# AGT, Angiotensinogen, Macaca mulatta

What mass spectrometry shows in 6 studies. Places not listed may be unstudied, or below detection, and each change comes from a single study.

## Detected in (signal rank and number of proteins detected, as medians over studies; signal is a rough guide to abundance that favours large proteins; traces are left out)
  cerebrospinal fluid — no. 10 of 750 (1 study)
  aqueous humor — no. 58 of 170 (1 study)
  seminal plasma — no. 450 of 1600 (1 study)
  pituitary gland — no. 3800 of 7200 (1 study)

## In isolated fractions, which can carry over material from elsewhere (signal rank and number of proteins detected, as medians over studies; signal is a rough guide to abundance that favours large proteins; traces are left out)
  amniotic fluid, depleted of abundant proteins — no. 72 of 1300 (1 study)
  blood plasma, depleted of abundant proteins — no. 82 of 300 (1 study)

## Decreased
  gestation day 110 vs day 85, in albumin-depleted amniotic fluid from pregnant rhesus macaques: 1.8x (n=7)
  gestation day 135 vs day 85, in albumin-depleted amniotic fluid from pregnant rhesus macaques: 1.5x (n=7)